## kdgR – HTH-type transcriptional regulator KdgR in Escherichia coli

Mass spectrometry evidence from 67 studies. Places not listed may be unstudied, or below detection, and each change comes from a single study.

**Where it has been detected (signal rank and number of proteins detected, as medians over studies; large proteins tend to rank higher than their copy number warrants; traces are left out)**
* cultured cells (Escherichia coli with Piromyces finnis) [rank 450 of 1600 (1 study)]
* cultured cells [rank 560 of 1700 (58 studies, middle half 460 to 660)]
* cultured cells (Escherichia coli with Escherichia virus T7) [rank 740 of 2700 (1 study)]
* biofilm [rank 670 of 2100 (2 studies, 600 to 750)]
* cultured cells (Escherichia coli with Escherichia phage hildybeyeler) [rank 870 of 2400 (1 study)]
* adhered cells [rank 620 of 1000 (1 study)]
* cultured cells (Escherichia coli with Eggerthella lenta) [rank 720 of 1300 (1 study)]

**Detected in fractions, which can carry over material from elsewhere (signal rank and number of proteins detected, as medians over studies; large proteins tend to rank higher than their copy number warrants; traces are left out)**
* cultured cells, soluble fraction [rank 620 of 2100 (1 study)]

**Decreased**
* Escherichia coli W3110 Δrha cells carrying a rhamnose-inducible expression vector, grown in LB | periplasmic hGH production (OmpA signal peptide) vs empty vector | 1.8x (n=3)
* Escherichia coli K-12 MG1655 cultures | 5x rnpA49 amplification vs rnpA49 parent, both at 40 C | 1.4x (n=2)

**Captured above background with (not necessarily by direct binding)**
* anti-FLAG pull-downs from Escherichia coli K12 lysate with TEV elution | RpoB-SPA pull-down vs untagged K12 mock pull-down | 7.9x (n=3, technical repeats)
* photoaffinity probe streptavidin pull-downs from Escherichia coli K-12 lysate | phosphohistidine analog probe pull-down vs methyl control probe pull-down | quantified only in pHis analog probe (n=3)
* pull-downs from Escherichia coli MG1655 lysate with immobilized DXPS-ABP 1 adducts | DXPS-ABP 1 adduct pull-down vs biotin control | 2.8x (n=3, technical repeats)